Title: Ctdsp1 (protein-serine/threonine phosphatase) in Rattus norvegicus

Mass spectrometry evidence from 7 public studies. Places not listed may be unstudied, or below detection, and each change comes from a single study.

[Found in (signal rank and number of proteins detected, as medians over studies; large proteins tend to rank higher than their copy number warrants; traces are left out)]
kidney tubules  rank 2400 of 5900 (1 study)
kidney  rank 3100 of 7600 (2 studies, 2300 to 3900)
glomerulus  rank 2800 of 6200 (1 study)
hippocampus  rank 4500 of 8500 (2 studies, 2700 to 6200)
spinal cord  rank 4600 of 7100 (1 study)

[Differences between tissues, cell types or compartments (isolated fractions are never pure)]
nucleus vs total lysate — Rattus norvegicus INS-1E cells — 5.3x higher (n=3)